== cab-1 – Protein cab-1, Caenorhabditis elegans ==

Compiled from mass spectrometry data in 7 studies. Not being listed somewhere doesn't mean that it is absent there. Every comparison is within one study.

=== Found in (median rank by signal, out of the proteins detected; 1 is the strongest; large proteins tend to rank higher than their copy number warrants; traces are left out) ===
adult: rank 27 of 56 (1 study)
whole organism: rank 2800 of 4800 (2 studies, 2600 to 3100)
whole animal: rank 2800 of 4300 (1 study)
L4 larva: rank 4000 of 6000 (1 study)

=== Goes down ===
200 µg/mL silica nanoparticles vs water mock control [whole 4-day-old adult Caenorhabditis elegans EG1285 unc-47p::GFP GABAergic reporter worms]: 1.9× (n=6)
cisplatin (300 ug/ml, 6 h) vs untreated [1-day-old adult Caenorhabditis elegans wild-type worms]: 1.4× (n=4)
cisplatin (300 ug/ml, 6 h) vs untreated, in sek-1 mutants [1-day-old adult Caenorhabditis elegans sek-1 mutant worms]: 1.5× (n=4)